## Proteins in serum-free medium conditioned by untreated mouse C2C12 myotubes [1-303 of 1215]

C2C12 is a mouse myoblast cell line that fuses into multinucleated myotubes when shifted to low-serum medium. Here differentiated myotubes were washed into serum-free, phenol red-free medium and left untreated for 6 hours before the medium was collected and cleared of cells and debris. Conditioned medium holds classically secreted proteins and also intracellular proteins released in vesicles or from damaged cells.

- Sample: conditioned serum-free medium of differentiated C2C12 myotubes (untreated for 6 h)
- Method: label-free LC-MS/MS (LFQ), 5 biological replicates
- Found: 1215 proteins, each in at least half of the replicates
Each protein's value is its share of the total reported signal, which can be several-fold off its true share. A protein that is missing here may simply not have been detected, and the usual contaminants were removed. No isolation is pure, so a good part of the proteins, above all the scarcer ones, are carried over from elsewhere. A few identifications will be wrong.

| gene | protein name | amount (%) | known location |
| --- | --- | --- | --- |
| Fn1 | Fibronectin | 15 | secreted and extracellular space |
| Acta1 | Actin, alpha skeletal muscle | 4.9 | cytoplasm and cytoskeleton |
| Col12a1 | Collagen alpha-1(XII) chain | 3.8 | secreted and extracellular space |
| Hspg2 | Basement membrane-specific heparan sulfate proteoglycan core protein | 2.2 |  |
| Gpc1 | Glypican-1 | 2 | cell membrane and endosome |
| Vim | Vimentin | 1.5 | cytoplasm and cytoskeleton |
| Hspa8 | Heat shock cognate 71 kDa protein | 1.4 | cytoplasm and melanosome |
| Plec | Plectin | 1.4 | cytoplasm and cytoskeleton |
| Col3a1 | Collagen alpha-1(III) chain | 1.3 | secreted and extracellular space |
| Nes | Nestin | 1.2 |  |
| Myh9 | Myosin-9 | 1.2 | cytoplasm and cytoskeleton |
| Tpm1 | Tropomyosin alpha-1 chain | 1.1 | cytoplasm and cytoskeleton |
| Flnc | Filamin-C | 1.1 | cytoplasm and membrane |
| Sparc | SPARC | 0.9 | secreted and extracellular space |
| Eno1 | Alpha-enolase | 0.84 | cytoplasm and cell membrane |
| Myh3 | Myosin-3 | 0.82 | cytoplasm and myofibril |
| Thbs1 | Thrombospondin-1 | 0.8 | secreted and cell surface |
| Des | Desmin | 0.79 | cytoplasm and myofibril |
| Ttn | Titin | 0.78 |  |
| Eef1a1 | Elongation factor 1-alpha 1 | 0.75 | cytoplasm and nucleus |
| Bgn | Biglycan | 0.74 | secreted and extracellular space |
| Hsp90ab1 | Heat shock protein HSP 90-beta | 0.74 | cytoplasm and melanosome |
| Pkm | Pyruvate kinase PKM | 0.71 | cytoplasm and nucleus |
| Msn | Moesin | 0.64 | cell membrane and cytoplasm |
| Calm1 | Calmodulin | 0.64 |  |
| Nid2 | Nidogen-2 | 0.62 | secreted and extracellular space |
| Lmna | Prelamin-A/C | 0.62 | nucleus and nucleoplasm |
| Sod1 | Superoxide dismutase [Cu-Zn] | 0.61 | cytoplasm and nucleus |
| Flna | Filamin-A | 0.61 | cytoplasm and cell cortex |
| Actg1 | Actin, cytoplasmic 2 | 0.59 | cytoplasm and cytoskeleton |
| Tnc | Tenascin | 0.56 | secreted and extracellular space |
| Col1a2 | Collagen alpha-2(I) chain | 0.54 | secreted and extracellular space |
| Vcl | Vinculin | 0.53 | cell membrane and cell junction |
| Casq2 | Calsequestrin-2 | 0.52 | sarcoplasmic reticulum lumen |
| Lgals1 | Galectin-1 | 0.51 | secreted and extracellular space |
| Eef2 | Elongation factor 2 | 0.51 | cytoplasm and nucleus |
| Tpm2 | Tropomyosin beta chain | 0.51 | cytoplasm and cytoskeleton |
| H4c1 | Histone H4 | 0.47 | nucleus and chromosome |
| Aldoa | Fructose-bisphosphate aldolase A | 0.44 | cytoplasm and myofibril |
| Eno3 | Beta-enolase | 0.43 | cytoplasm |
| Ncam1 | Neural cell adhesion molecule 1 | 0.42 | cell membrane |
| Vcp | Transitional endoplasmic reticulum ATPase | 0.42 | cytoplasm and cytosol |
| Fbln2 | Fibulin-2 | 0.4 | secreted and extracellular space |
| Aebp1 | Adipocyte enhancer-binding protein 1 | 0.4 | secreted and cytoplasm |
| Rpl5 | Large ribosomal subunit protein uL18 | 0.37 | cytoplasm and nucleus |
| S100a6 | Protein S100-A6 | 0.34 | nucleus and cytoplasm |
| Igfbp5 | Insulin-like growth factor-binding protein 5 | 0.34 | secreted and cytoplasm |
| Ywhae | 14-3-3 protein epsilon | 0.34 | nucleus and cytoplasm |
| Fstl1 | Follistatin-related protein 1 | 0.34 | secreted |
| Tuba1a/Tuba1c/Tuba3a | Tubulin alpha-1A chain | 0.34 | cytoplasm and cytoskeleton |
| Psap | Prosaposin | 0.34 | secreted and lysosome |
| H2bc12/H2bc7/H2bc4/… | Histone H2B type 1-K | 0.34 | nucleus and chromosome |
| Pgk1 | Phosphoglycerate kinase 1 | 0.33 | cytoplasm and cytosol |
| Nid1 | Nidogen-1 | 0.33 | secreted and extracellular space |
| Gapdh | Glyceraldehyde-3-phosphate dehydrogenase | 0.32 | cytoplasm and cytosol |
| Ywhaz | 14-3-3 protein zeta/delta | 0.3 | cytoplasm and melanosome |
| Ldha | L-lactate dehydrogenase A chain | 0.29 | cytoplasm |
| Rps27a/Ubb/Ubc | Ubiquitin-ribosomal protein eS31 fusion protein | 0.29 | cytoplasm and nucleus |
| Naca | Nascent polypeptide-associated complex subunit alpha, muscle-specific form | 0.29 | cytoplasm and nucleus |
| Fbn1 | Fibrillin-1 | 0.29 | secreted and extracellular space |
| Actn3 | Alpha-actinin-3 | 0.28 |  |
| Ahnak | AHNAK nucleoprotein | 0.28 |  |
| Ppia | Peptidyl-prolyl cis-trans isomerase A | 0.27 | cytoplasm and secreted |
| Serpinf1 | Pigment epithelium-derived factor | 0.27 | secreted and melanosome |
| Mdh2 | Malate dehydrogenase, mitochondrial | 0.27 | mitochondrion |
| S100a4 | Protein S100-A4 | 0.27 | secreted and nucleus |
| Tubb4b/Tubb4a | Tubulin beta-4B chain | 0.27 | cytoplasm and cytoskeleton |
| Col1a1 | Collagen alpha-1(I) chain | 0.26 | secreted and extracellular space |
| Rpl10a | Large ribosomal subunit protein uL1 | 0.26 | cytoplasm |
| Sptan1 | Spectrin alpha chain, non-erythrocytic 1 | 0.25 | cytoplasm and cytoskeleton |
| App | Amyloid-beta precursor protein | 0.25 | cell membrane and membrane |
| Cdh15 | Cadherin-15 | 0.23 | cell membrane |
| Tpi1 | Triosephosphate isomerase | 0.23 | cytoplasm |
| Nme2 | Nucleoside diphosphate kinase B | 0.23 | cytoplasm and cell projection |
| Col5a1 | Collagen alpha-1(V) chain | 0.22 | secreted and extracellular space |
| Myh1 | Myosin-1 | 0.22 | cytoplasm and myofibril |
| Ckm | Creatine kinase M-type | 0.21 | cytoplasm |
| Ptgfrn | Prostaglandin F2 receptor negative regulator | 0.21 | endoplasmic reticulum and Golgi |
| Actn4 | Alpha-actinin-4 | 0.21 | nucleus and cytoplasm |
| Vcan | Versican core protein | 0.21 | secreted and extracellular space |
| Rpl4 | Large ribosomal subunit protein uL4 | 0.21 | cytoplasm |
| Pdia3 | Protein disulfide-isomerase A3 | 0.21 | endoplasmic reticulum and melanosome |
| Rpl6 | Large ribosomal subunit protein eL6 | 0.21 | cytoplasm and cytosol |
| Nucb1 | Nucleobindin-1 | 0.21 | Golgi and cytoplasm |
| H3-3a/H3c2/H3c1 | Histone H3.3 | 0.2 | nucleus and chromosome |
| Psma1 | Proteasome subunit alpha type-1 | 0.2 | cytoplasm and nucleus |
| Col6a3 | Collagen alpha-3(VI) chain | 0.2 |  |
| Rpl7 | Large ribosomal subunit protein uL30 | 0.2 | cytoplasm |
| Ctsd | Cathepsin D | 0.19 | lysosome and melanosome |
| Serpinb6 | Serpin B6 | 0.19 | cytoplasm |
| Cdh2 | Cadherin-2 | 0.19 | cell membrane and sarcolemma |
| Calu | Calumenin | 0.18 | endoplasmic reticulum and Golgi |
| Prdx1 | Peroxiredoxin-1 | 0.18 | cytoplasm |
| Basp1 | Brain acid soluble protein 1 | 0.18 | cell membrane and cell projection |
| Hspa5 | Endoplasmic reticulum chaperone BiP | 0.18 | endoplasmic reticulum and melanosome |
| Pfn1 | Profilin-1 | 0.18 | cytoplasm and cytoskeleton |
| Got2 | Aspartate aminotransferase, mitochondrial | 0.18 | mitochondrion and cell membrane |
| Postn | Periostin | 0.18 | Golgi and secreted |
| Col5a2 | Collagen alpha-2(V) chain | 0.17 | secreted and extracellular space |
| C1qtnf3 | Complement C1q tumor necrosis factor-related protein 3 | 0.17 | secreted |
| Tln1 | Talin-1 | 0.17 | cell projection and ruffle membrane |
| Rps9 | Small ribosomal subunit protein uS4 | 0.17 | cytoplasm and nucleus |
| Rps3a | Small ribosomal subunit protein eS1 | 0.17 | cytoplasm and nucleus |
| Rpl18 | Large ribosomal subunit protein eL18 | 0.16 | cytoplasm and cytosol |
| H2ac12/H2aj/H2ac20/… | Histone H2A type 1-H | 0.16 | nucleus and chromosome |
| Myh7 | Myosin-7 | 0.16 | cytoplasm and myofibril |
| Tpm4 | Tropomyosin alpha-4 chain | 0.16 | cytoplasm and cytoskeleton |
| Got1 | Aspartate aminotransferase, cytoplasmic | 0.16 | cytoplasm |
| Sptbn1 | Spectrin beta chain, non-erythrocytic 1 | 0.16 | cytoplasm and cytoskeleton |
| Rps18 | Small ribosomal subunit protein uS13 | 0.16 | cytoplasm |
| Cfl1 | Cofilin-1 | 0.16 | nucleus and cytoplasm |
| Gsn | Gelsolin | 0.16 | cytoplasm and cytoskeleton |
| Rps3 | Small ribosomal subunit protein uS3 | 0.16 | cytoplasm and nucleus |
| Rps4x | Small ribosomal subunit protein eS4 | 0.16 | cytoplasm and nucleus |
| Cst3 | Cystatin-C | 0.15 | secreted |
| Calr | Calreticulin | 0.15 | endoplasmic reticulum and cytoplasm |
| Ywhag | 14-3-3 protein gamma | 0.15 | cytoplasm and cytosol |
| Tnnc1 | Troponin C, slow skeletal and cardiac muscles | 0.15 |  |
| Dync1h1 | Cytoplasmic dynein 1 heavy chain 1 | 0.15 | cytoplasm and cytoskeleton |
| Igfbp7 | Insulin-like growth factor-binding protein 7 | 0.14 | secreted |
| Rpl7a | Large ribosomal subunit protein eL8 | 0.14 | cytoplasm |
| Ncl | Nucleolin | 0.14 | nucleus and nucleolus |
| Msln | Mesothelin | 0.14 | cell membrane and Golgi |
| Macf1 | Actin cross-linking family 7 | 0.14 |  |
| Ctsb | Cathepsin B | 0.14 | lysosome and melanosome |
| Actn1 | F-actin cross-linking protein | 0.14 |  |
| Rpl3 | Large ribosomal subunit protein uL3 | 0.14 | nucleus and nucleolus |
| Sdc4 | Syndecan-4 | 0.14 | membrane and secreted |
| Fndc1 | Fibronectin type III domain-containing protein 1 | 0.13 |  |
| Rps8 | Small ribosomal subunit protein eS8 | 0.13 | cytoplasm and membrane |
| Flnb | Filamin-B | 0.13 | cytoplasm and cell cortex |
| Gpi | Glucose-6-phosphate isomerase | 0.13 | cytoplasm and secreted |
| Aco2 | Aconitate hydratase, mitochondrial | 0.13 | mitochondrion |
| Rpl13 | Large ribosomal subunit protein eL13 | 0.13 | cytoplasm |
| Rps16 | Small ribosomal subunit protein uS9 | 0.13 | cytoplasm and nucleus |
| Pcolce | Procollagen C-endopeptidase enhancer 1 | 0.12 | secreted |
| Hsp90aa1 | Heat shock protein HSP 90-alpha | 0.12 | nucleus and cytoplasm |
| Hspa4 | Heat shock 70 kDa protein 4 | 0.12 | cytoplasm |
| Cct8 | T-complex protein 1 subunit theta | 0.12 | cytoplasm and cytoskeleton |
| Psma3 | Proteasome subunit alpha type-3 | 0.12 | cytoplasm and nucleus |
| Col6a1 | Collagen alpha-1(VI) chain | 0.12 | secreted and extracellular space |
| Tnnc2 | Troponin C, skeletal muscle | 0.12 |  |
| Ccdc80 | Coiled-coil domain-containing protein 80 | 0.12 | secreted and extracellular space |
| Cs | Citrate synthase, mitochondrial | 0.12 | mitochondrion |
| Lamp2 | Lysosome-associated membrane glycoprotein 2 | 0.12 | lysosome and endosome membrane |
| Bin1 | Myc box-dependent-interacting protein 1 | 0.12 | nucleus and cytoplasm |
| Qsox1 | Sulfhydryl oxidase 1 | 0.12 | Golgi and secreted |
| Pgam1 | Phosphoglycerate mutase 1 | 0.12 |  |
| Psma7 | Proteasome subunit alpha type-7 | 0.12 | cytoplasm and nucleus |
| Rpl15 | Large ribosomal subunit protein eL15 | 0.12 | cytoplasm |
| Myl1 | Myosin light chain 1/3, skeletal muscle isoform | 0.11 |  |
| P4hb | Protein disulfide-isomerase | 0.11 | endoplasmic reticulum and melanosome |
| Rps5 | Small ribosomal subunit protein uS7 | 0.11 | cytoplasm and nucleus |
| Cct2 | T-complex protein 1 subunit beta | 0.11 | cytoplasm |
| Psma6 | Proteasome subunit alpha type-6 | 0.11 | cytoplasm and nucleus |
| Rps19 | Small ribosomal subunit protein eS19 | 0.11 | cytoplasm and nucleus |
| Mmp2 | 72 kDa type IV collagenase | 0.11 | secreted and extracellular space |
| Tpt1 | Translationally-controlled tumor protein | 0.11 | cytoplasm |
| Sema3d | Semaphorin-3D | 0.11 | secreted |
| Psmb5 | Proteasome subunit beta type-5 | 0.11 | cytoplasm and nucleus |
| Prdx2 | Peroxiredoxin-2 | 0.11 | cytoplasm |
| Akr1b1 | Aldo-keto reductase family 1 member B1 | 0.11 | cytoplasm |
| Dag1 | Dystroglycan 1 | 0.11 | secreted and extracellular space |
| Rpl13a | Large ribosomal subunit protein uL13 | 0.1 | cytoplasm |
| Tpm3 | Tropomyosin 3, gamma | 0.1 |  |
| Aldh3a1 | Aldehyde dehydrogenase, dimeric NADP-preferring | 0.1 | cytoplasm |
| Tmsb10 | Thymosin beta-10 | 0.1 | cytoplasm and cytoskeleton |
| Idh1 | Isocitrate dehydrogenase [NADP] cytoplasmic | 0.1 | cytoplasm and cytosol |
| Ptms | Parathymosin | 0.099 |  |
| Hspb1 | Heat shock protein beta-1 | 0.099 | cytoplasm and nucleus |
| Ogn | Mimecan | 0.099 | secreted and extracellular space |
| Ckb | Creatine kinase B-type | 0.098 | cytoplasm and cytosol |
| Rps2 | Small ribosomal subunit protein uS5 | 0.098 | cytoplasm and nucleus |
| Spp1 | Osteopontin | 0.097 | secreted |
| Rps6 | Small ribosomal subunit protein eS6 | 0.096 | cytoplasm and nucleus |
| Ctsl | Procathepsin L | 0.094 | lysosome and apical cell membrane |
| Rps10 | Small ribosomal subunit protein eS10 | 0.094 | cytoplasm and nucleus |
| Cd44 | CD44 antigen | 0.094 |  |
| Tnnt2 | Troponin T, cardiac muscle | 0.094 |  |
| Cct3 | T-complex protein 1 subunit gamma | 0.093 | cytoplasm |
| Uba1 | Ubiquitin-like modifier-activating enzyme 1 | 0.093 | cytoplasm and mitochondrion |
| Cct5 | T-complex protein 1 subunit epsilon | 0.092 | cytoplasm and cytoskeleton |
| Anxa1 | Annexin A1 | 0.092 | nucleus and cytoplasm |
| Tubb2a | Tubulin beta-2A chain | 0.092 | cytoplasm and cytoskeleton |
| Rpl8 | Large ribosomal subunit protein uL2 | 0.091 | cytoplasm |
| Npc2 | NPC intracellular cholesterol transporter 2 | 0.09 | secreted and endoplasmic reticulum |
| Islr | Immunoglobulin superfamily containing leucine-rich repeat protein | 0.09 | secreted |
| Psma4 | Proteasome subunit alpha type-4 | 0.089 | cytoplasm and nucleus |
| Pgd | 6-phosphogluconate dehydrogenase, decarboxylating | 0.088 | cytoplasm |
| Rpsa | Small ribosomal subunit protein uS2 | 0.087 | cell membrane and cytoplasm |
| Rplp0 | Large ribosomal subunit protein uL10 | 0.087 | nucleus and cytoplasm |
| Cycs | Cytochrome c, somatic | 0.086 | mitochondrion |
| Cct6a | T-complex protein 1 subunit zeta | 0.086 | cytoplasm |
| Lrp1 | Prolow-density lipoprotein receptor-related protein 1 | 0.084 | cell membrane and membrane |
| Rpl12 | Large ribosomal subunit protein uL11 | 0.083 | cytoplasm |
| Psmb7 | Proteasome subunit beta type-7 | 0.083 | cytoplasm and nucleus |
| Psmb1 | Proteasome subunit beta type-1 | 0.083 | cytoplasm and nucleus |
| Ecm1 | Extracellular matrix protein 1 | 0.083 | secreted and extracellular space |
| Timp2 | Metalloproteinase inhibitor 2 | 0.081 | secreted |
| Hsp90b1 | Endoplasmin | 0.081 | endoplasmic reticulum and sarcoplasmic reticulum lumen |
| Rpl27 | Large ribosomal subunit protein eL27 | 0.08 | cytoplasm and cytosol |
| Rps11 | Small ribosomal subunit protein uS17 | 0.08 | cytoplasm and nucleus |
| Gsta4 | Glutathione S-transferase A4 | 0.08 | cytoplasm |
| Pxdn | Peroxidasin homolog | 0.079 | secreted and extracellular space |
| Cd63 | CD63 antigen | 0.079 | cell membrane and lysosome |
| Gstp1 | Glutathione S-transferase P 1 | 0.079 | cytoplasm and mitochondrion |
| Fasn | Fatty acid synthase | 0.079 | cytoplasm and melanosome |
| Pdcd6ip | Programmed cell death 6-interacting protein | 0.079 | cytoplasm and cytosol |
| Cd9 | CD9 antigen | 0.078 | cell membrane and membrane |
| Col18a1 | Collagen alpha-1(XVIII) chain | 0.077 | secreted and extracellular space |
| Rpl17 | Large ribosomal subunit protein uL22 | 0.077 | cytoplasm |
| Rack1 | Small ribosomal subunit protein RACK1 | 0.077 | cell membrane and cytoplasm |
| Mdh1 | Malate dehydrogenase, cytoplasmic | 0.076 | cytoplasm and cytosol |
| Ppib | Peptidyl-prolyl cis-trans isomerase B | 0.076 | endoplasmic reticulum and melanosome |
| Cp | Ceruloplasmin | 0.076 | secreted |
| Cct4 | T-complex protein 1 subunit delta | 0.075 | cytoplasm and melanosome |
| Serbp1 | SERPINE1 mRNA-binding protein 1 | 0.075 | cytoplasm and nucleus |
| Tcp1 | T-complex protein 1 subunit alpha | 0.075 | cytoplasm and cytosol |
| Timp1 | Metalloproteinase inhibitor 1 | 0.074 | secreted |
| Itgb1 | Integrin beta-1 | 0.074 | cell membrane and cell projection |
| Rps7 | Small ribosomal subunit protein eS7 | 0.074 | cytoplasm and cytoskeleton |
| Gdi2 | Rab GDP dissociation inhibitor beta | 0.074 | cytoplasm and membrane |
| Eif4a1 | Eukaryotic initiation factor 4A-I | 0.073 | cytoplasm and perinuclear region |
| Rpl14 | Large ribosomal subunit protein eL14 | 0.072 | cytoplasm |
| Mgp | Matrix Gla protein | 0.072 | secreted |
| Wdr1 | WD repeat-containing protein 1 | 0.072 | cytoplasm and cytoskeleton |
| Pdia4 | Protein disulfide-isomerase A4 | 0.071 | endoplasmic reticulum and melanosome |
| Anxa2 | Annexin A2 | 0.07 | secreted and extracellular space |
| Kif5b | Kinesin-1 heavy chain | 0.07 | cytoplasm and cytoskeleton |
| Rpl19 | Large ribosomal subunit protein eL19 | 0.07 | cytoplasm |
| Arhgdia | Rho GDP-dissociation inhibitor 1 | 0.07 | cytoplasm |
| Rpl18a | Large ribosomal subunit protein eL20 | 0.07 | cytoplasm |
| Anxa6 | Annexin A6 | 0.07 | cytoplasm and melanosome |
| Map1b | Microtubule-associated protein 1B | 0.069 | cytoplasm and cytoskeleton |
| Ptma | Prothymosin alpha | 0.068 | nucleus |
| Gstm1 | Glutathione S-transferase Mu 1 | 0.068 | cytoplasm |
| Psma2 | Proteasome subunit alpha type-2 | 0.068 | cytoplasm and nucleus |
| Cltc | Clathrin heavy chain 1 | 0.067 | cytoplasmic vesicle membrane and membrane |
| Myl11 | Myosin regulatory light chain 11 | 0.067 |  |
| Tnnt3 | Troponin T, fast skeletal muscle | 0.067 |  |
| Serpinb1a | Leukocyte elastase inhibitor A | 0.066 | secreted and cytoplasm |
| Rpl26 | Large ribosomal subunit protein uL24 | 0.066 | cytoplasm |
| Ybx1 | Y-box-binding protein 1 | 0.066 | cytoplasm and nucleus |
| Itga7 | Integrin alpha-7 | 0.066 | membrane |
| Glo1 | Lactoylglutathione lyase | 0.065 |  |
| H1-2 | Histone H1.2 | 0.065 | nucleus and chromosome |
| Mvp | Major vault protein | 0.064 | cytoplasm and nucleus |
| Col6a2 | Collagen alpha-2(VI) chain | 0.064 | secreted and extracellular space |
| Rpl28 | Large ribosomal subunit protein eL28 | 0.064 | cytoplasm |
| Plod1 | Procollagen-lysine,2-oxoglutarate 5-dioxygenase 1 | 0.064 | rough endoplasmic reticulum membrane |
| Adipoq | Adiponectin | 0.063 | secreted |
| Map4 | Microtubule-associated protein | 0.063 |  |
| Ltbp1 | Latent-transforming growth factor beta-binding protein 1 | 0.063 | secreted and extracellular space |
| Tnni1 | Troponin I, slow skeletal muscle | 0.062 |  |
| Cdh13 | Cadherin-13 | 0.062 | cell membrane and cytoplasm |
| Rps25 | Small ribosomal subunit protein eS25 | 0.062 | cytoplasm |
| Lap3 | Cytosol aminopeptidase | 0.061 | cytoplasm |
| Txn | Thioredoxin | 0.061 | nucleus and cytoplasm |
| Rps17 | Small ribosomal subunit protein eS17 | 0.061 | cytoplasm and nucleus |
| Ran | GTP-binding nuclear protein Ran | 0.06 | nucleus and cytoplasm |
| Ybx3 | Y-box-binding protein 3 | 0.059 | cytoplasm and nucleus |
| Rpl34 | Large ribosomal subunit protein eL34 | 0.059 | cytoplasm and cytosol |
| Rps14 | Small ribosomal subunit protein uS11 | 0.059 | cytoplasm and nucleus |
| Cct7 | T-complex protein 1 subunit eta | 0.059 | cytoplasm |
| Rps13 | Small ribosomal subunit protein uS15 | 0.058 | cytoplasm and nucleus |
| Ddb1 | DNA damage-binding protein 1 | 0.058 | cytoplasm and nucleus |
| Rpl23a | Large ribosomal subunit protein uL23 | 0.058 | cytoplasm and nucleus |
| Hmgn2 | Non-histone chromosomal protein HMG-17 | 0.058 | nucleus and cytoplasm |
| Psma5 | Proteasome subunit alpha type-5 | 0.057 | cytoplasm and nucleus |
| Stip1 | Stress-induced-phosphoprotein 1 | 0.057 | cytoplasm and nucleus |
| Fdps | Farnesyl pyrophosphate synthase | 0.057 | cytoplasm |
| Ehd4 | EH domain-containing protein 4 | 0.057 | early endosome membrane and recycling endosome membrane |
| Eif3a | Eukaryotic translation initiation factor 3 subunit A | 0.057 | cytoplasm and cytoskeleton |
| Serpinh1 | Serpin H1 | 0.056 | endoplasmic reticulum |
| Actn2 | Alpha-actinin-2 | 0.056 | cytoplasm and myofibril |
| Psmb4 | Proteasome subunit beta type-4 | 0.056 | cytoplasm and nucleus |
| Dld | Dihydrolipoyl dehydrogenase, mitochondrial | 0.054 | mitochondrion and nucleus |
| Rps23 | Small ribosomal subunit protein uS12 | 0.053 | cytoplasm and cytosol |
| Txnrd1 | Thioredoxin reductase 1, cytoplasmic | 0.053 | cytoplasm |
| Taldo1 | Transaldolase | 0.052 | nucleus and cytoplasm |
| Pygm | Glycogen phosphorylase, muscle form | 0.052 |  |
| Myh2 | Myosin-2 | 0.052 | cytoplasm and myofibril |
| Prep | Prolyl endopeptidase | 0.051 | cytoplasm |
| Htra1 | Serine protease HTRA1 | 0.051 | cell membrane and secreted |
| Eprs1 | Bifunctional glutamate/proline--tRNA ligase | 0.051 | cytoplasm and cytosol |
| Rps15 | Small ribosomal subunit protein uS19 | 0.051 | cytoplasm |
| Npm1 | Nucleophosmin | 0.051 | nucleus and nucleolus |
| Prdx6 | Peroxiredoxin-6 | 0.05 | cytoplasm and lysosome |
| Acly | ATP-citrate synthase | 0.049 | cytoplasm and cytosol |
| Rtn4 | Reticulon-4 | 0.049 | endoplasmic reticulum and cell membrane |
| Col4a2 | Collagen alpha-2(IV) chain | 0.049 | secreted and extracellular space |
| Crip2 | Cysteine-rich protein 2 | 0.049 |  |
| Rpl21 | Large ribosomal subunit protein eL21 | 0.049 | cytoplasm and cytosol |
| Map4 | Microtubule-associated protein 4 | 0.048 | cytoplasm and cytoskeleton |
| Cald1 | Caldesmon 1 | 0.048 |  |
| Rpl32 | Large ribosomal subunit protein eL32 | 0.048 | cytoplasm |
| Ehd1 | EH domain-containing protein 1 | 0.047 | recycling endosome membrane and early endosome membrane |
| Psmd2 | 26S proteasome non-ATPase regulatory subunit 2 | 0.047 |  |
| Cspg4 | Chondroitin sulfate proteoglycan 4 | 0.047 | cell membrane and apical cell membrane |
| Capg | Macrophage-capping protein | 0.046 | nucleus and cytoplasm |
| Rpl24 | Large ribosomal subunit protein eL24 | 0.046 | cytoplasm |
| Psmb3 | Proteasome subunit beta type-3 | 0.046 | cytoplasm and nucleus |
| Pabpc1 | Polyadenylate-binding protein 1 | 0.045 | cytoplasm and stress granule |

Values are each protein's share of the total protein signal in the medium, not absolute amounts. Extracellular matrix proteins lead the list: fibronectin, collagens XII, III and I, the basement membrane proteoglycan perlecan, SPARC, biglycan and nidogen-2. Muscle structural proteins such as skeletal alpha-actin, desmin, embryonic myosin-3 and filamin-C are also abundant, showing that intracellular myotube content reaches the medium along with secreted factors.